MTMR1 (Phosphatidylinositol-3,5-bisphosphate 3-phosphatase) in Macaca fascicularis

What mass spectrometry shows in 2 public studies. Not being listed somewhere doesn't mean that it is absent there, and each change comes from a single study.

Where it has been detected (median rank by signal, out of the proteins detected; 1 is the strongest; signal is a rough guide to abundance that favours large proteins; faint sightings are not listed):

- cerebral cortex [rank 2000 of 5300 (1 study)]
- spinal cord [rank 3000 of 5200 (1 study)]

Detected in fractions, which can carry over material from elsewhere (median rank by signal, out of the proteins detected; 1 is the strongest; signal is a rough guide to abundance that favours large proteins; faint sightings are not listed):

- cerebral cortex, synaptosomes [rank 2100 of 7900 (1 study)]